# PA14_31850, Putative protease, Pseudomonas aeruginosa

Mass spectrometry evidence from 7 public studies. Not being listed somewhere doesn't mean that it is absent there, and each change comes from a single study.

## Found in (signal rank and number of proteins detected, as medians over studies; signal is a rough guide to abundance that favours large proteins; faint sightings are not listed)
* pellicle biofilm	no. 740 of 1800 (1 study)
* cultured cells	no. 1100 of 2600 (6 studies, 640 to 1400)

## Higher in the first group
* 10 h vs 1 h of growth [Pseudomonas aeruginosa PA14 liquid cultures]: 1.6-fold (n=4)

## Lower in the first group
* 24 h carbon starvation (after nitrogen starvation) vs 48 h nitrogen starvation [Pseudomonas aeruginosa UCBPP-PA14 cells in MOPS minimal medium]: 1.6-fold (n=4)